Bos taurus UBFD1, Ubiquitin domain-containing protein UBFD1

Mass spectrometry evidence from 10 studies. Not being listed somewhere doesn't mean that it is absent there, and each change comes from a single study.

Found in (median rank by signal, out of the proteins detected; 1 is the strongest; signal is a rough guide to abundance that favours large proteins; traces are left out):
- embryo — #530 of 1700 (1 study)
- 4-6 cell embryo — #660 of 1600 (1 study)
- 8-12 cell embryo — #760 of 1600 (1 study)
- oocytes — #570 of 840 (1 study)
- granulosa cells — #1700 of 4100 (1 study)
- submandibular gland — #1500 of 3100 (1 study)
- testis — #1800 of 4400 (1 study)
- kidney — #2100 of 5200 (1 study)
- arcuate nucleus — #2000 of 4300 (1 study)
- blastocyst — #1500 of 2300 (1 study)
- myoblasts — #3100 of 4800 (1 study)